== Bos taurus EDIL3 (EGF like repeats and discoidin domains 3) ==

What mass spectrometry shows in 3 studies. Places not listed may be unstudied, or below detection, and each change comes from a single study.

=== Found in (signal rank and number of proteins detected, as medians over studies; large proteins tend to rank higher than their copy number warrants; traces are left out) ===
- myoblasts	#3200 of 4800 (1 study)

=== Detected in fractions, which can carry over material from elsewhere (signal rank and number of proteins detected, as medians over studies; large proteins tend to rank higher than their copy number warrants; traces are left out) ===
- articular cartilage, culture medium	#38 of 470 (1 study)
- seminal plasma, extracellular vesicles	#190 of 1800 (1 study)

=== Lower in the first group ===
- TNFα/IL-6/sIL-6R cytokines vs untreated, in culture medium of knee articular cartilage explants from 1-2-week-old calves: 17× (n=3)
- mechanical injury vs uninjured, in culture medium of knee articular cartilage explants from 1-2-week-old calves: 1.8× (n=3)
- injury plus cytokines vs untreated, in culture medium of knee articular cartilage explants from 1-2-week-old calves: 9.6× (n=3)
- dexamethasone vs untreated, in culture medium of knee articular cartilage explants from 1-2-week-old calves: 5× (n=3)
- dexamethasone vs none, both after mechanical injury, in culture medium of knee articular cartilage explants from 1-2-week-old calves: 2.4× (n=3)